Title: Neurospora crassa prk-11 (EKC/KEOPS complex subunit BUD32)

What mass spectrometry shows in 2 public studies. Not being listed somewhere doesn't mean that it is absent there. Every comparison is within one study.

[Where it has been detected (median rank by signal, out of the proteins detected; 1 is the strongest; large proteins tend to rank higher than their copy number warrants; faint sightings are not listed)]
- mycelium: #1800 of 3600 (1 study)
- conidia: #2200 of 3600 (1 study)
- cultured cells: #2300 of 3600 (1 study)